Title: Endogenous peptides in pancreatic islets from non-diabetic human donors

Isolated pancreatic islets from non-diabetic organ donors were lysed in guanidine and precipitated with organic solvent. This keeps the naturally occurring peptides and removes most intact proteins. The extracts were analysed by LC-MS/MS without enzymatic digestion, so each protein's rank reflects how many spectra from its endogenous peptides were matched, not the protein's own abundance. Islets contain alpha, beta, delta and PP cells, which release glucagon, insulin, somatostatin and pancreatic polypeptide.

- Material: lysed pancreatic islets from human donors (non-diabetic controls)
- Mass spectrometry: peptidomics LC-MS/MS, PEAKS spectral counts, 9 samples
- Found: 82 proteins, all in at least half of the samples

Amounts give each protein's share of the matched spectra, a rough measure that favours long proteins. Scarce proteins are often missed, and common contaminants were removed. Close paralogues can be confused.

Rank	Gene	Protein	Share (%)
1	INS	Insulin	26
2	GCG	Pro-glucagon	21
3	SST	Somatostatin	12
4	PPY	Pancreatic polypeptide prohormone	5.7
5	CHGA	Chromogranin-A	5.3
6	KRT8	Keratin, type II cytoskeletal 8	3.8
7	CHGB	Secretogranin-1	3.7
8	H1-4	Histone H1.4	2.1
9	IAPP	Islet amyloid polypeptide	2
10	VGF	Neurosecretory protein VGF	1.8
11	KRT18	Keratin, type I cytoskeletal 18	1.4
12	PCSK1	Neuroendocrine convertase 1	1.3
13	SCG5	Neuroendocrine protein 7B2	1.3
14	PCSK1N	ProSAAS	1.1
15	TMSB4X	Thymosin beta-4	0.96
16	SCG2	Secretogranin-2	0.94
17	RBP4	Retinol-binding protein 4	0.57
18	HNRNPA1	Heterogeneous nuclear ribonucleoprotein A1	0.57
19	PCSK2	Neuroendocrine convertase 2	0.47
20	SCG3	Secretogranin-3	0.46
21	PM20D2	Xaa-Arg dipeptidase	0.46
22	SPINK1	Serine protease inhibitor Kazal-type 1	0.43
23	CLPS	Colipase	0.37
24	CIRBP	Cold-inducible RNA-binding protein	0.32
25	VIM	Vimentin	0.26
26	HNRNPA2B1	Heterogeneous nuclear ribonucleoproteins A2/B1	0.23
27	RPL29	Large ribosomal subunit protein eL29	0.21
28	NCL	Nucleolin	0.21
29	CD81	CD81 antigen	0.21
30	REG1B	Lithostathine-1-beta	0.18
31	HNRNPU	Heterogeneous nuclear ribonucleoprotein U	0.18
32	MAP4	Microtubule-associated protein 4	0.17
33	GNAS	Neuroendocrine secretory protein 55	0.17
34	CST3	Cystatin-C	0.17
35	H1-10	Histone H1.10	0.15
36	KHDRBS1	KH domain-containing, RNA-binding, signal transduction-associated protein 1	0.15
37	GAA	Lysosomal alpha-glucosidase	0.14
38	KRT7	Keratin, type II cytoskeletal 7	0.13
39	PNLIP	Pancreatic triacylglycerol lipase	0.12
40	VDAC1	Non-selective voltage-gated ion channel VDAC1	0.12
41	H1-2	Histone H1.2	0.12
42	KRT19	Keratin, type I cytoskeletal 19	0.11
43	REG1A	Lithostathine-1-alpha	0.098
44	ADCYAP1	Pituitary adenylate cyclase-activating polypeptide	0.097
45	HNRNPA3	Heterogeneous nuclear ribonucleoprotein A3	0.095
46	EIF4H	Eukaryotic translation initiation factor 4H	0.091
47	GC	Vitamin D-binding protein	0.09
48	SERPINA3	Alpha-1-antichymotrypsin	0.09
49	FXYD2	Sodium/potassium-transporting ATPase subunit gamma	0.087
50	MAN1A1	Mannosyl-oligosaccharide 1,2-alpha-mannosidase IA	0.085
51	ASPH	Aspartyl/asparaginyl beta-hydroxylase	0.082
52	EEF1A1/EEF1A1P5	Elongation factor 1-alpha 1	0.076
53	NUCKS1	Nuclear ubiquitous casein and cyclin-dependent kinase substrate 1	0.076
54	MAN2B1	Lysosomal alpha-mannosidase	0.073
55	CTNND1	Catenin delta-1	0.067
56	PAM	Peptidyl-glycine alpha-amidating monooxygenase	0.066
57	VEGFA	Vascular endothelial growth factor A, long form	0.062
58	COX6A1	Cytochrome c oxidase subunit 6A1, mitochondrial	0.056
59	HSP90B1	Endoplasmin	0.055
60	HMGN2	Non-histone chromosomal protein HMG-17	0.053
61	CD99	CD99 antigen	0.051
62	PRSS2	Trypsin-2	0.051
63	LMNA	Prelamin-A/C	0.051
64	ACTG1	Actin, cytoplasmic 2	0.05
65	DEFA1	Neutrophil defensin 1	0.05
66	SCAMP1	Secretory carrier-associated membrane protein 1	0.045
67	PSAP	Prosaposin	0.044
68	RPSA	Small ribosomal subunit protein uS2	0.04
69	HMGA1	High mobility group protein HMG-I/HMG-Y	0.039
70	TAGLN2	Transgelin-2	0.039
71	MAN2B2	Epididymis-specific alpha-mannosidase	0.034
72	P4HB	Protein disulfide-isomerase	0.033
73	TPD52	Tumor protein D52	0.033
74	H4C1	Histone H4	0.031
75	NACA	Nascent polypeptide-associated complex subunit alpha, muscle-specific form	0.031
76	MVP	Major vault protein	0.03
77	IGF2	Insulin-like growth factor 2	0.029
78	CTRC	Chymotrypsin-C	0.028
79	CLU	Clusterin	0.025
80	HMGN1	Non-histone chromosomal protein HMG-14	0.022
81	HSPA5	Endoplasmic reticulum chaperone BiP	0.021
82	CYB561	Transmembrane ascorbate-dependent reductase CYB561	0.021

The main islet prohormones lead the list, namely insulin, proglucagon, somatostatin and pancreatic polypeptide, followed by granins, the processing enzymes PCSK1 and PCSK2, and the PC2 chaperone 7B2. This is the content expected of secretory granules. Colipase, pancreatic lipase, SPINK1 and the REG lithostathines are acinar products, and they point to exocrine tissue carried over in the islet preparations. Values are each protein's share of all matched spectra, not amounts.